# Chlorocebus sabaeus COQ6 (Ubiquinone biosynthesis monooxygenase COQ6, mitochondrial) [A0A0D9RJM1]

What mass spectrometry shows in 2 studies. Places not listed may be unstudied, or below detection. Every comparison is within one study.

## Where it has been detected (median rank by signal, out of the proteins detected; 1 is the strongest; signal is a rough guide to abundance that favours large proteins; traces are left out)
- COS-7 cells; rank 3100 of 7900 (1 study)
- Vero E6 cells (Chlorocebus sabaeus with Severe acute respiratory syndrome coronavirus 2); rank 3800 of 6100 (1 study)
- Vero E6 cells; rank 4000 of 6100 (1 study)